**5-KETE**

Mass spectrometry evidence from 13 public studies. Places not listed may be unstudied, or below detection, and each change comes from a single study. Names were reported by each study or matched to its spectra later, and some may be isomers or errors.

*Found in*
  blood plasma (Homo sapiens)  4 studies
  corpus luteum (Bos taurus)  1 study
  liver (Homo sapiens)  1 study
  bronchoalveolar lavage fluid (Macaca mulatta)  1 study
  blood plasma (Macaca mulatta)  1 study
  left lung (Macaca mulatta)  1 study
  right lung (Macaca mulatta)  1 study
  trachea (Macaca mulatta)  1 study
  adipose tissue (Mus musculus)  1 study
  lung (Mus musculus)  1 study
  kidney (Mus musculus)  1 study
  heart (Mus musculus)  1 study
  blood plasma (Ovis aries)  1 study
  adipose tissue (Ovis aries)  1 study
  hippocampus (Rattus norvegicus)  1 study

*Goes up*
  ischemia-reperfusion injury vs sham — kidney of adult male C57BL/6 mice — 3.3× (n=4)